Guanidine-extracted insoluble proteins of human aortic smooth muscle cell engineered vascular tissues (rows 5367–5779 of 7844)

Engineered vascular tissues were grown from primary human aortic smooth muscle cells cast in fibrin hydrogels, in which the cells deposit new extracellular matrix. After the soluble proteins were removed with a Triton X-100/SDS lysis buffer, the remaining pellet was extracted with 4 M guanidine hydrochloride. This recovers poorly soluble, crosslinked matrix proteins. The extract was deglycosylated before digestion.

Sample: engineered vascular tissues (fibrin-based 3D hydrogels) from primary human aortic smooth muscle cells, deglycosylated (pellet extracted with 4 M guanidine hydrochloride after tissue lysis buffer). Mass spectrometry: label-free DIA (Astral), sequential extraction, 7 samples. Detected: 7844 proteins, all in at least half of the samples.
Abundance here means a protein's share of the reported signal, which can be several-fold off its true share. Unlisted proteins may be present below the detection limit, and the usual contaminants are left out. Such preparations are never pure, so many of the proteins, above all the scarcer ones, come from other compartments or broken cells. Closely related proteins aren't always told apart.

rank	gene name	description	abundance (ppm)	detected in
5367	RHOBTB3	Rho-related BTB domain-containing protein 3	5.1	7/7
5368	PPP6R1	Serine/threonine-protein phosphatase 6 regulatory subunit 1	5.1	7/7
5369	RIOK1	Serine/threonine-protein kinase RIO1	5.1	7/7
5370	SUFU	Suppressor of fused homolog	5.1	6/7
5371	CTBS	Di-N-acetylchitobiase	5.1	7/7
5372	POLR2G	DNA-directed RNA polymerase II subunit RPB7	5.1	7/7
5373	ARNT	Aryl hydrocarbon receptor nuclear translocator	5.1	6/7
5374	VPS37B	Vacuolar protein sorting-associated protein 37B	5.1	7/7
5375	YIPF6	Protein YIPF6	5.1	7/7
5376	DENND2B	DENN domain-containing protein 2B	5.1	7/7
5377	KMT2D	Histone-lysine N-methyltransferase 2D	5.1	7/7
5378	TMEM181	Transmembrane protein 181	5.1	7/7
5379	DTNB	Dystrobrevin beta	5.1	7/7
5380	HIGD1A	HIG1 domain family member 1A, mitochondrial	5.1	7/7
5381	BMPR2	Bone morphogenetic protein receptor type-2	5.1	7/7
5382	HOMEZ	Homeobox and leucine zipper protein Homez	5.1	7/7
5383	GATB	Glutamyl-tRNA(Gln) amidotransferase subunit B, mitochondrial	5.1	7/7
5384	GRAMD4	GRAM domain-containing protein 4	5	6/7
5385	CCDC50	Coiled-coil domain-containing protein 50	5	7/7
5386	NDUFB2	NADH dehydrogenase [ubiquinone] 1 beta subcomplex subunit 2, mitochondrial	5	5/7
5387	CCDC186	Coiled-coil domain-containing protein 186	5	7/7
5388	SAAL1	Protein SAAL1	5	6/7
5389	ARMC8	Armadillo repeat-containing protein 8	5	7/7
5390	FBXW2	F-box/WD repeat-containing protein 2	5	7/7
5391	SDC2	Syndecan-2	5	4/7
5392	SELENOI	Ethanolaminephosphotransferase 1	5	7/7
5393	CCNY	Cyclin-Y	5	7/7
5394	ZNF330	Zinc finger protein 330	5	7/7
5395	CDK2AP1	Cyclin-dependent kinase 2-associated protein 1	5	6/7
5396	METTL5	rRNA N(6)-adenosine-methyltransferase METTL5	5	7/7
5397	CHMP1B	Charged multivesicular body protein 1b	5	7/7
5398	PTRH1	Peptidyl-tRNA hydrolase	5	7/7
5399	L3MBTL3	Lethal(3)malignant brain tumor-like protein 3	5	7/7
5400	PI4K2B	Phosphatidylinositol 4-kinase type 2-beta	5	7/7
5401	CALM1/CALM2/CALM3	Calmodulin-1	5	7/7
5402	TTC27	Tetratricopeptide repeat protein 27	5	7/7
5403	ERF	ETS domain-containing transcription factor ERF	5	7/7
5404	CILP	Cartilage intermediate layer protein 1	5	7/7
5405	WASF3	Actin-binding protein WASF3	5	4/7
5406	ZNF362	Zinc finger protein 362	5	7/7
5407	USP22	Ubiquitin carboxyl-terminal hydrolase 22	5	7/7
5408	CDK19	Cyclin-dependent kinase 19	5	7/7
5409	ACBD6	Acyl-CoA-binding domain-containing protein 6	5	7/7
5410	PGLYRP2	N-acetylmuramoyl-L-alanine amidase	5	7/7
5411	ESS2	Splicing factor ESS-2 homolog	5	7/7
5412	ARMC6	Armadillo repeat-containing protein 6	5	7/7
5413	FBXO3	F-box only protein 3	5	7/7
5414	IL1R1	Interleukin-1 receptor type 1	5	7/7
5415	DEF8	Differentially expressed in FDCP 8 homolog	5	7/7
5416	SLC38A10	Solute carrier family 38 member 10	5	7/7
5417	SMPDL3A	Cyclic GMP-AMP phosphodiesterase SMPDL3A	5	6/7
5418	COBLL1	Cordon-bleu protein-like 1	5	6/7
5419	S1PR3	Sphingosine 1-phosphate receptor 3	5	7/7
5420	ISG20	Interferon-stimulated gene 20 kDa protein	5	5/7
5421	FAM98C	Protein FAM98C	5	7/7
5422	DNAJC9	DnaJ homolog subfamily C member 9	5	7/7
5423	ZNF740	Zinc finger protein 740	5	7/7
5424	KDM4B	Lysine-specific demethylase 4B	5	5/7
5425	UNC5B	Netrin receptor UNC5B	5	7/7
5426	MSL2	E3 ubiquitin-protein ligase MSL2	5	7/7
5427	FZD6	Frizzled-6	4.9	7/7
5428	RNF34	E3 ubiquitin-protein ligase RNF34	4.9	7/7
5429	SETMAR	Histone-lysine N-methyltransferase SETMAR	4.9	7/7
5430	MTRES1	Mitochondrial transcription rescue factor 1	4.9	5/7
5431	FBXW11	F-box/WD repeat-containing protein 11	4.9	7/7
5432	BAZ1A	Bromodomain adjacent to zinc finger domain protein 1A	4.9	7/7
5433	NCDN	Neurochondrin	4.9	7/7
5434	CRYBG1	Beta/gamma crystallin domain-containing protein 1	4.9	7/7
5435	SMG9	Nonsense-mediated mRNA decay factor SMG9	4.9	7/7
5436	TRIM11	E3 ubiquitin-protein ligase TRIM11	4.9	7/7
5437	MED25	Mediator of RNA polymerase II transcription subunit 25	4.9	7/7
5438	MTMR2	Phosphatidylinositol-3,5-bisphosphate 3-phosphatase MTMR2	4.9	7/7
5439	CES2	Cocaine esterase	4.9	7/7
5440	ZBTB21	Zinc finger and BTB domain-containing protein 21	4.9	7/7
5441	DCBLD2	Discoidin, CUB and LCCL domain-containing protein 2	4.9	7/7
5442	ZBTB11	Zinc finger and BTB domain-containing protein 11	4.9	7/7
5443	NPTX1	Neuronal pentraxin-1	4.9	5/7
5444	DAAM1	Disheveled-associated activator of morphogenesis 1	4.9	7/7
5445	SCAF11	Protein SCAF11	4.9	7/7
5446	ELP5	Elongator complex protein 5	4.9	7/7
5447	GREM2	Gremlin-2	4.9	6/7
5448	KLHDC8B	Kelch domain-containing protein 8B	4.9	7/7
5449	PHF20L1	PHD finger protein 20-like protein 1	4.9	7/7
5450	FBXW5	F-box/WD repeat-containing protein 5	4.9	7/7
5451	PCDHB16	Protocadherin beta-16	4.9	7/7
5452	RNF181	E3 ubiquitin-protein ligase RNF181	4.9	7/7
5453	SCARF2	Scavenger receptor class F member 2	4.9	7/7
5454	TK1	Thymidine kinase, cytosolic	4.9	6/7
5455	HEPH	Hephaestin	4.9	7/7
5456	CD47	Leukocyte surface antigen CD47	4.9	6/7
5457	HHIP	Hedgehog-interacting protein	4.9	6/7
5458	ADAMTS7	A disintegrin and metalloproteinase with thrombospondin motifs 7	4.9	6/7
5459	CFAP298	Cilia- and flagella-associated protein 298	4.9	7/7
5460	MEN1	Menin	4.9	7/7
5461	DAD1	Dolichyl-diphosphooligosaccharide--protein glycosyltransferase subunit DAD1	4.9	7/7
5462	MICU3	Calcium uptake protein 3, mitochondrial	4.9	7/7
5463	BBS1	BBSome complex member BBS1	4.9	7/7
5464	FASTKD2	FAST kinase domain-containing protein 2, mitochondrial	4.9	7/7
5465	PDCD2L	Programmed cell death protein 2-like	4.9	7/7
5466	TERF2	Telomeric repeat-binding factor 2	4.9	7/7
5467	CARNMT1	Carnosine N-methyltransferase	4.9	7/7
5468	KBTBD4	Kelch repeat and BTB domain-containing protein 4	4.9	7/7
5469	POP7	Ribonuclease P protein subunit p20	4.9	7/7
5470	AP5M1	AP-5 complex subunit mu-1	4.9	7/7
5471	CDC42EP4	Cdc42 effector protein 4	4.9	6/7
5472	FMNL2	Formin-like protein 2	4.9	5/7
5473	STOML1	Stomatin-like protein 1	4.9	7/7
5474	PTPRF	Receptor-type tyrosine-protein phosphatase F	4.9	7/7
5475	ZFC3H1	Zinc finger C3H1 domain-containing protein	4.8	7/7
5476	TBPL1	TATA box-binding protein-like 1	4.8	7/7
5477	IP6K1	Inositol hexakisphosphate kinase 1	4.8	7/7
5478	EMC6	ER membrane protein complex subunit 6	4.8	6/7
5479	D2HGDH	D-2-hydroxyglutarate dehydrogenase, mitochondrial	4.8	7/7
5480	SORBS2	Sorbin and SH3 domain-containing protein 2	4.8	5/7
5481	MED18	Mediator of RNA polymerase II transcription subunit 18	4.8	7/7
5482	ZDHHC17	Palmitoyltransferase ZDHHC17	4.8	7/7
5483	MIB1	E3 ubiquitin-protein ligase MIB1	4.8	7/7
5484	KHDRBS3	KH domain-containing, RNA-binding, signal transduction-associated protein 3	4.8	6/7
5485	SH3BGRL	Adapter SH3BGRL	4.8	7/7
5486	CWF19L2	CWF19-like protein 2	4.8	7/7
5487	RCOR1	REST corepressor 1	4.8	6/7
5488	UTP25	U3 small nucleolar RNA-associated protein 25 homolog	4.8	7/7
5489	USP13	Ubiquitin carboxyl-terminal hydrolase 13	4.8	7/7
5490	BLZF1	Golgin-45	4.8	7/7
5491	CAMSAP1	Calmodulin-regulated spectrin-associated protein 1	4.8	7/7
5492	HERC2	E3 ubiquitin-protein ligase HERC2	4.8	7/7
5493	LZTR1	Leucine-zipper-like transcriptional regulator 1	4.8	7/7
5494	SH3BP2	SH3 domain-binding protein 2	4.8	7/7
5495	CCDC25	Coiled-coil domain-containing protein 25	4.8	7/7
5496	AZI2	5-azacytidine-induced protein 2	4.8	7/7
5497	NUDT8	Mitochondrial coenzyme A diphosphatase NUDT8	4.8	7/7
5498	MAMDC2	MAM domain-containing protein 2	4.8	7/7
5499	TEAD1	Transcriptional enhancer factor TEF-1	4.8	7/7
5500	SFSWAP	Splicing factor, suppressor of white-apricot homolog	4.8	7/7
5501	GEMIN6	Gem-associated protein 6	4.8	7/7
5502	SDC4	Syndecan-4	4.8	7/7
5503	ERCC5	DNA excision repair protein ERCC-5	4.8	7/7
5504	PGS1	CDP-diacylglycerol--glycerol-3-phosphate 3-phosphatidyltransferase, mitochondrial	4.8	7/7
5505	PIKFYVE	1-phosphatidylinositol 3-phosphate 5-kinase	4.8	7/7
5506	APOL1	Apolipoprotein L1	4.8	7/7
5507	RAB3IL1	Guanine nucleotide exchange factor for Rab-3A	4.8	7/7
5508	TRAPPC2/TRAPPC2B	Trafficking protein particle complex subunit 2	4.8	7/7
5509	DTNBP1	Dysbindin	4.8	7/7
5510	FBXO21	F-box only protein 21	4.8	6/7
5511	HIF1AN	Hypoxia-inducible factor 1-alpha inhibitor	4.8	7/7
5512	PPP4C	Serine/threonine-protein phosphatase 4 catalytic subunit	4.8	7/7
5513	AFG1L	AFG1-like ATPase	4.8	7/7
5514	TLK1	Serine/threonine-protein kinase tousled-like 1	4.8	7/7
5515	ULK3	Serine/threonine-protein kinase ULK3	4.8	7/7
5516	BCAS3	BCAS3 microtubule associated cell migration factor	4.8	7/7
5517	EPC2	Enhancer of polycomb homolog 2	4.8	7/7
5518	ZKSCAN8	Zinc finger protein with KRAB and SCAN domains 8	4.8	7/7
5519	RREB1	Ras-responsive element-binding protein 1	4.8	7/7
5520	EEF1AKMT1	EEF1A lysine methyltransferase 1	4.8	7/7
5521	ZC3H6	Zinc finger CCCH domain-containing protein 6	4.8	7/7
5522	OAS1	2'-5'-oligoadenylate synthase 1	4.8	6/7
5523	PSMB8	Proteasome subunit beta type-8	4.8	7/7
5524	HLA-E	HLA class I histocompatibility antigen, alpha chain E	4.8	7/7
5525	ADAT3	Probable inactive tRNA-specific adenosine deaminase-like protein 3	4.8	6/7
5526	CIAO2A	Cytosolic iron-sulfur assembly component 2A	4.8	7/7
5527	APIP	Methylthioribulose-1-phosphate dehydratase	4.8	6/7
5528	IFIT3	Interferon-induced protein with tetratricopeptide repeats 3	4.8	7/7
5529	MAST2	Microtubule-associated serine/threonine-protein kinase 2	4.8	7/7
5530	KIF16B	Kinesin-like protein KIF16B	4.8	6/7
5531	MIGA1	Mitoguardin 1	4.7	7/7
5532	ARMH3	Armadillo-like helical domain-containing protein 3	4.7	7/7
5533	INTS14	Integrator complex subunit 14	4.7	7/7
5534	FAM162A	Protein FAM162A	4.7	7/7
5535	HERC1	Probable E3 ubiquitin-protein ligase HERC1	4.7	7/7
5536	CNNM3	Metal transporter CNNM3	4.7	7/7
5537	RPL37	Large ribosomal subunit protein eL37	4.7	7/7
5538	ZNF768	Zinc finger protein 768	4.7	7/7
5539	CD2BP2	CD2 antigen cytoplasmic tail-binding protein 2	4.7	7/7
5540	POMGNT2	Protein O-linked-mannose beta-1,4-N-acetylglucosaminyltransferase 2	4.7	7/7
5541	SV2A	Synaptic vesicle glycoprotein 2A	4.7	7/7
5542	SLC1A4	Neutral amino acid transporter A	4.7	6/7
5543	BBS9	Protein PTHB1	4.7	7/7
5544	SETDB1	Histone-lysine N-methyltransferase SETDB1	4.7	7/7
5545	ITGA4	Integrin alpha-4	4.7	7/7
5546	PDE6D	Retinal rod rhodopsin-sensitive cGMP 3',5'-cyclic phosphodiesterase subunit delta	4.7	7/7
5547	RSRC2	Arginine/serine-rich coiled-coil protein 2	4.7	7/7
5548	NUDT9	ADP-ribose pyrophosphatase, mitochondrial	4.7	7/7
5549	ZNF574	Zinc finger protein 574	4.7	7/7
5550	CGAS	Cyclic GMP-AMP synthase	4.7	7/7
5551	NDUFA4L2	NADH dehydrogenase [ubiquinone] 1 alpha subcomplex subunit 4-like 2	4.7	6/7
5552	POLR3E	DNA-directed RNA polymerase III subunit RPC5	4.7	7/7
5553	PHF12	PHD finger protein 12	4.7	7/7
5554	CUSTOS	Protein CUSTOS	4.7	5/7
5555	BARGIN	Bargin	4.7	7/7
5556	PRICKLE2	Prickle-like protein 2	4.7	7/7
5557	ZBTB43	Zinc finger and BTB domain-containing protein 43	4.7	6/7
5558	MANF	Mesencephalic astrocyte-derived neurotrophic factor	4.7	6/7
5559	MRFAP1	MORF4 family-associated protein 1	4.7	7/7
5560	PDS5A	Sister chromatid cohesion protein PDS5 homolog A	4.7	7/7
5561	TIGAR	Fructose-2,6-bisphosphatase TIGAR	4.7	7/7
5562	MANEA	Glycoprotein endo-alpha-1,2-mannosidase	4.7	7/7
5563	TOMM6	Mitochondrial import receptor subunit TOM6 homolog	4.7	6/7
5564	SESN2	Sestrin-2	4.7	7/7
5565	UXT	Protein UXT	4.7	7/7
5566	TFB2M	Dimethyladenosine transferase 2, mitochondrial	4.7	7/7
5567	SLC49A4	Solute carrier family 49 member 4	4.7	7/7
5568	DCP1B	mRNA-decapping enzyme 1B	4.7	7/7
5569	C18H16orf87	UPF0547 protein C16orf87 homolog	4.7	7/7
5570	CWC27	Spliceosome-associated protein CWC27 homolog	4.7	7/7
5571	UBAP2	Ubiquitin-associated protein 2	4.7	7/7
5572	PYCARD	Apoptosis-associated speck-like protein containing a CARD	4.7	7/7
5573	CNOT7	CCR4-NOT transcription complex subunit 7	4.6	7/7
5574	BLOC1S5	Biogenesis of lysosome-related organelles complex 1 subunit 5	4.6	7/7
5575	KAT2B	Histone acetyltransferase KAT2B	4.6	7/7
5576	LYST	Lysosomal-trafficking regulator	4.6	7/7
5577	BTN3A3	Butyrophilin subfamily 3 member A3	4.6	7/7
5578	KCTD16	BTB/POZ domain-containing protein KCTD16	4.6	7/7
5579	FBXO42	F-box only protein 42	4.6	5/7
5580	RRP36	Ribosomal RNA processing protein 36 homolog	4.6	7/7
5581	MTAP	S-methyl-5'-thioadenosine phosphorylase	4.6	7/7
5582	XRCC4	DNA repair protein XRCC4	4.6	7/7
5583	NR2C2	Nuclear receptor subfamily 2 group C member 2	4.6	7/7
5584	TCAF2	TRPM8 channel-associated factor 2	4.6	7/7
5585	CDH6	Cadherin-6	4.6	6/7
5586	FBXL15	F-box/LRR-repeat protein 15	4.6	7/7
5587	CHPT1	Cholinephosphotransferase 1	4.6	6/7
5588	INTS9	Integrator complex subunit 9	4.6	7/7
5589	FBRS	Probable fibrosin-1	4.6	7/7
5590	NSRP1	Nuclear speckle splicing regulatory protein 1	4.6	7/7
5591	GPX3	Glutathione peroxidase 3	4.6	7/7
5592	RAB43	Ras-related protein Rab-43	4.6	6/7
5593	ETV6	Transcription factor ETV6	4.6	7/7
5594	CREB1	Cyclic AMP-responsive element-binding protein 1	4.6	6/7
5595	NAA80	N-alpha-acetyltransferase 80	4.6	7/7
5596	STK11IP	Serine/threonine-protein kinase 11-interacting protein	4.6	7/7
5597	LRRC8C	Volume-regulated anion channel subunit LRRC8C	4.6	7/7
5598	MAFK	Transcription factor MafK	4.6	6/7
5599	CNTNAP3B	Contactin-associated protein-like 3B	4.6	6/7
5600	SPG11	Spatacsin	4.6	7/7
5601	UCKL1	Uridine-cytidine kinase-like 1	4.6	7/7
5602	ATRN	Attractin	4.6	7/7
5603	CEP131	Centrosomal protein of 131 kDa	4.6	7/7
5604	CMSS1	Protein CMSS1	4.6	7/7
5605	GSTM1	Glutathione S-transferase Mu 1	4.6	6/7
5606	TDP2	Tyrosyl-DNA phosphodiesterase 2	4.6	7/7
5607	GTF2H3	General transcription factor IIH subunit 3	4.6	7/7
5608	RTKN	Rhotekin	4.6	7/7
5609	SYAP1	Synapse-associated protein 1	4.6	7/7
5610	CD46	Membrane cofactor protein	4.6	6/7
5611	SLC35E1	Solute carrier family 35 member E1	4.6	7/7
5612	CDA	Cytidine deaminase	4.5	5/7
5613	IFT80	Intraflagellar transport protein 80 homolog	4.5	7/7
5614	RPAP1	RNA polymerase II-associated protein 1	4.5	7/7
5615	ING4	Inhibitor of growth protein 4	4.5	5/7
5616	TSR3	18S rRNA aminocarboxypropyltransferase	4.5	7/7
5617	TLE3	Transducin-like enhancer protein 3	4.5	7/7
5618	MRTFA	Myocardin-related transcription factor A	4.5	7/7
5619	ARHGAP5	Rho GTPase-activating protein 5	4.5	7/7
5620	CSTF2	Cleavage stimulation factor subunit 2	4.5	7/7
5621	SEMA3F	Semaphorin-3F	4.5	7/7
5622	ISCA1	Iron-sulfur cluster assembly 1 homolog, mitochondrial	4.5	7/7
5623	AP1G2	AP-1 complex subunit gamma-like 2	4.5	6/7
5624	MAU2	MAU2 chromatid cohesion factor homolog	4.5	7/7
5625	SUPT3H	Transcription initiation protein SPT3 homolog	4.5	7/7
5626	NDUFA8	NADH dehydrogenase [ubiquinone] 1 alpha subcomplex subunit 8	4.5	7/7
5627	CASP8	Caspase-8	4.5	7/7
5628	GUF1	Translation factor GUF1, mitochondrial	4.5	7/7
5629	HSPBP1	Hsp70-binding protein 1	4.5	7/7
5630	KANSL1	KAT8 regulatory NSL complex subunit 1	4.5	7/7
5631	MAGED4	Melanoma-associated antigen D4	4.5	6/7
5632	RHOD	Rho-related GTP-binding protein RhoD	4.5	7/7
5633	CAV2	Caveolin-2	4.5	7/7
5634	TBP	TATA-box-binding protein	4.5	7/7
5635	STMN1	Stathmin	4.5	7/7
5636	ACOT11	Acyl-coenzyme A thioesterase 11	4.5	6/7
5637	ZGPAT	Zinc finger CCCH-type with G patch domain-containing protein	4.5	7/7
5638	SLC25A32	Solute carrier family 25 member 32	4.5	7/7
5639	FILIP1L	Filamin A-interacting protein 1-like	4.5	6/7
5640	RPRD1A	Regulation of nuclear pre-mRNA domain-containing protein 1A	4.5	7/7
5641	MRPL34	Large ribosomal subunit protein bL34m	4.5	7/7
5642	ANP32E	Acidic leucine-rich nuclear phosphoprotein 32 family member E	4.5	7/7
5643	LTN1	E3 ubiquitin-protein ligase listerin	4.5	7/7
5644	MGRN1	E3 ubiquitin-protein ligase MGRN1	4.5	7/7
5645	BLOC1S3	Biogenesis of lysosome-related organelles complex 1 subunit 3	4.5	7/7
5646	SFXN4	Sideroflexin-4	4.5	7/7
5647	SH2B3	SH2B adapter protein 3	4.5	6/7
5648	LRRFIP1	Leucine-rich repeat flightless-interacting protein 1	4.5	7/7
5649	AMPD3	AMP deaminase 3	4.5	7/7
5650	GLI2	Zinc finger protein GLI2	4.5	7/7
5651	FTSJ1	tRNA (cytidine(32)/guanosine(34)-2'-O)-methyltransferase	4.5	5/7
5652	THTPA	Thiamine-triphosphatase	4.5	7/7
5653	URI1	Unconventional prefoldin RPB5 interactor 1	4.5	7/7
5654	MAPK12	Mitogen-activated protein kinase 12	4.5	6/7
5655	IFIH1	Interferon-induced helicase C domain-containing protein 1	4.5	6/7
5656	TRMT61A	tRNA (adenine(58)-N(1))-methyltransferase catalytic subunit TRMT61A	4.5	7/7
5657	ATG2A	Autophagy-related protein 2 homolog A	4.5	7/7
5658	PIN4	Peptidyl-prolyl cis-trans isomerase NIMA-interacting 4	4.5	7/7
5659	DHPS	Deoxyhypusine synthase	4.5	6/7
5660	PSMB9	Proteasome subunit beta type-9	4.5	7/7
5661	GMEB2	Glucocorticoid modulatory element-binding protein 2	4.5	7/7
5662	TIMM9	Mitochondrial import inner membrane translocase subunit Tim9	4.5	7/7
5663	PRPF39	Pre-mRNA-processing factor 39	4.4	7/7
5664	AP1S2	AP-1 complex subunit sigma-2	4.4	7/7
5665	XXYLT1	Xyloside xylosyltransferase 1	4.4	7/7
5666	P2RX4	P2X purinoceptor 4	4.4	7/7
5667	PACSIN3	Protein kinase C and casein kinase substrate in neurons protein 3	4.4	7/7
5668	GEMIN7	Gem-associated protein 7	4.4	7/7
5669	ESM1	Endothelial cell-specific molecule 1	4.4	5/7
5670	GOSR2	Golgi SNAP receptor complex member 2	4.4	7/7
5671	STXBP4	Syntaxin-binding protein 4	4.4	7/7
5672	MGAT4B	Alpha-1,3-mannosyl-glycoprotein 4-beta-N-acetylglucosaminyltransferase B	4.4	7/7
5673	IVNS1ABP	Influenza virus NS1A-binding protein	4.4	7/7
5674	PRKCE	Protein kinase C epsilon type	4.4	7/7
5675	SIRT5	NAD-dependent protein deacylase sirtuin-5, mitochondrial	4.4	7/7
5676	HSBP1	Heat shock factor-binding protein 1	4.4	7/7
5677	TRMT2A	tRNA (uracil-5-)-methyltransferase homolog A	4.4	7/7
5678	RAD23A	UV excision repair protein RAD23 homolog A	4.4	7/7
5679	CPM	Carboxypeptidase M	4.4	7/7
5680	GPATCH2L	G patch domain-containing protein 2-like	4.4	6/7
5681	BRD7	Bromodomain-containing protein 7	4.4	7/7
5682	SHARPIN	Sharpin	4.4	7/7
5683	SAMD8	Sphingomyelin synthase-related protein 1	4.4	7/7
5684	PPL	Periplakin	4.4	5/7
5685	XPO4	Exportin-4	4.4	7/7
5686	WAC	WW domain-containing adapter protein with coiled-coil	4.4	7/7
5687	AGMAT	Guanidino acid hydrolase, mitochondrial	4.4	7/7
5688	TXNDC11	Thioredoxin domain-containing protein 11	4.4	6/7
5689	SOCS6	Suppressor of cytokine signaling 6	4.4	7/7
5690	CPN1	Carboxypeptidase N catalytic chain	4.4	7/7
5691	DENND4A	C-myc promoter-binding protein	4.4	7/7
5692	WWC3	Protein WWC3	4.4	7/7
5693	PGGHG	Protein-glucosylgalactosylhydroxylysine glucosidase	4.4	6/7
5694	PRRC2B	Protein PRRC2B	4.4	7/7
5695	NOC4L	Nucleolar complex protein 4 homolog	4.4	7/7
5696	ACAD10	Acyl-CoA dehydrogenase family member 10	4.4	7/7
5697	GSKIP	GSK3B-interacting protein	4.4	6/7
5698	FNBP4	Formin-binding protein 4	4.4	6/7
5699	CORO1A	Coronin-1A	4.4	7/7
5700	WDR54	WD repeat-containing protein 54	4.4	7/7
5701	TLK2	Serine/threonine-protein kinase tousled-like 2	4.4	7/7
5702	LLPH	Protein LLP homolog	4.3	7/7
5703	STARD10	START domain-containing protein 10	4.3	6/7
5704	DDX28	Probable ATP-dependent RNA helicase DDX28	4.3	7/7
5705	DESI1	Desumoylating isopeptidase 1	4.3	6/7
5706	NUFIP1	FMR1-interacting protein NUFIP1	4.3	7/7
5707	ANKRD13D	Ankyrin repeat domain-containing protein 13D	4.3	7/7
5708	CHD9	Chromodomain-helicase-DNA-binding protein 9	4.3	7/7
5709	CHD1	Chromodomain-helicase-DNA-binding protein 1	4.3	7/7
5710	POLG	DNA polymerase subunit gamma-1	4.3	7/7
5711	ANK2	Ankyrin-2	4.3	7/7
5712	ST3GAL6	Type 2 lactosamine alpha-2,3-sialyltransferase	4.3	6/7
5713	ZNF397	Zinc finger protein 397	4.3	7/7
5714	ANGPTL6	Angiopoietin-related protein 6	4.3	7/7
5715	ITGA2B	Integrin alpha-IIb	4.3	6/7
5716	SUGP1	SURP and G-patch domain-containing protein 1	4.3	7/7
5717	GGT7	Glutathione hydrolase 7	4.3	7/7
5718	ZRSR2	U2 small nuclear ribonucleoprotein auxiliary factor 35 kDa subunit-related protein 2	4.3	7/7
5719	METRNL	Meteorin-like protein	4.3	7/7
5720	RMC1	Regulator of MON1-CCZ1 complex	4.3	7/7
5721	SCOC	Short coiled-coil protein	4.3	7/7
5722	ZNF462	Zinc finger protein 462	4.3	7/7
5723	SAMD4A	Protein Smaug homolog 1	4.3	6/7
5724	TMEM160	Transmembrane protein 160	4.3	7/7
5725	SLC29A1	Equilibrative nucleoside transporter 1	4.3	6/7
5726	TRPT1	tRNA 2'-phosphotransferase 1	4.3	7/7
5727	NDE1	Nuclear distribution protein nudE homolog 1	4.3	7/7
5728	CCDC59	Thyroid transcription factor 1-associated protein 26	4.3	7/7
5729	FBXO17	F-box only protein 17	4.3	7/7
5730	ATL2	Atlastin-2	4.3	7/7
5731	ARL15	ADP-ribosylation factor-like protein 15	4.3	6/7
5732	ZNF318	Zinc finger protein 318	4.3	7/7
5733	SMAP	Small acidic protein	4.3	6/7
5734	DDRGK1	DDRGK domain-containing protein 1	4.3	7/7
5735	MYO9A	Unconventional myosin-IXa	4.3	7/7
5736	R3HCC1	R3H and coiled-coil domain-containing protein 1	4.3	7/7
5737	TAPT1	Transmembrane anterior posterior transformation protein 1 homolog	4.3	7/7
5738	ALAD	Delta-aminolevulinic acid dehydratase	4.3	7/7
5739	ABCA2	ATP-binding cassette sub-family A member 2	4.3	7/7
5740	ZCCHC3	Zinc finger CCHC domain-containing protein 3	4.3	6/7
5741	DCUN1D3	DCN1-like protein 3	4.3	7/7
5742	SNTA1	Alpha-1-syntrophin	4.3	7/7
5743	BCL3	B-cell lymphoma 3 protein	4.3	7/7
5744	USP46	Ubiquitin carboxyl-terminal hydrolase 46	4.3	7/7
5745	SGPP1	Sphingosine-1-phosphate phosphatase 1	4.3	7/7
5746	WDR41	WD repeat-containing protein 41	4.3	7/7
5747	MORC2	ATPase MORC2	4.3	7/7
5748	CPT1C	Palmitoyl thioesterase CPT1C	4.3	7/7
5749	PATZ1	POZ-, AT hook-, and zinc finger-containing protein 1	4.3	6/7
5750	UCK1	Uridine-cytidine kinase 1	4.3	7/7
5751	SLX9	Ribosome biogenesis protein SLX9 homolog	4.3	7/7
5752	RNF7	RING-box protein 2	4.3	7/7
5753	PLD2	Phospholipase D2	4.3	7/7
5754	SPC24	Kinetochore protein Spc24	4.3	7/7
5755	RAI1	Retinoic acid-induced protein 1	4.2	7/7
5756	TMUB1	Transmembrane and ubiquitin-like domain-containing protein 1	4.2	6/7
5757	RPLP1	Large ribosomal subunit protein P1	4.2	7/7
5758	WASHC3	WASH complex subunit 3	4.2	7/7
5759	STEAP2	Metalloreductase STEAP2	4.2	7/7
5760	ARHGAP6	Rho GTPase-activating protein 6	4.2	7/7
5761	FZD1	Frizzled-1	4.2	6/7
5762	ZMAT3	Zinc finger matrin-type protein 3	4.2	7/7
5763	ZBTB9	Zinc finger and BTB domain-containing protein 9	4.2	7/7
5764	ASXL2	Putative Polycomb group protein ASXL2	4.2	7/7
5765	PLEKHM1	Pleckstrin homology domain-containing family M member 1	4.2	7/7
5766	NDUFA1	NADH dehydrogenase [ubiquinone] 1 alpha subcomplex subunit 1	4.2	7/7
5767	ILRUN	Protein ILRUN	4.2	5/7
5768	TBC1D7	TBC1 domain family member 7	4.2	7/7
5769	TEAD3	Transcriptional enhancer factor TEF-5	4.2	7/7
5770	BAG1	BAG family molecular chaperone regulator 1	4.2	7/7
5771	ABHD17A	Alpha/beta hydrolase domain-containing protein 17A	4.2	7/7
5772	FBXW8	F-box/WD repeat-containing protein 8	4.2	7/7
5773	HSPB7	Heat shock protein beta-7	4.2	7/7
5774	THY1	Thy-1 membrane glycoprotein	4.2	7/7
5775	CLN6	Ceroid-lipofuscinosis neuronal protein 6	4.2	7/7
5776	GPD1L	Glycerol-3-phosphate dehydrogenase 1-like protein	4.2	7/7
5777	PDCD5	Programmed cell death protein 5	4.2	7/7
5778	DDX55	ATP-dependent RNA helicase DDX55	4.2	7/7
5779	POU2F2	POU domain, class 2, transcription factor 2	4.2	6/7